== A0A090XC63 putative moesin/ezrin/radixin protein 1, Ixodes ricinus ==

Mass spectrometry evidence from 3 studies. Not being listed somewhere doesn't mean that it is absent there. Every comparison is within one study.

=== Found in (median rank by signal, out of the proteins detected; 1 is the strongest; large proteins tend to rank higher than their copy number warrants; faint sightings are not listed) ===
• midgut | rank 270 of 820 (3 studies, 240 to 310)

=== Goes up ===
• midgut of Ixodes ricinus nymphs; two days of feeding vs unfed: 2.1-fold (n=3)
• midgut of Ixodes ricinus nymphs; fully fed vs unfed: 3.5-fold (n=3)
• midgut of adult female Ixodes ricinus ticks; 3 days of feeding vs unfed: 1.5-fold (n=3)
• midgut of adult female Ixodes ricinus ticks; 5 days of feeding vs unfed: 2.3-fold (n=3)

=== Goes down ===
• midgut of adult female Ixodes ricinus ticks; 4 days after detachment vs unfed: 1.8-fold (n=3)
• midgut of adult female Ixodes ricinus ticks; 6 days after detachment vs unfed: 1.7-fold (n=3)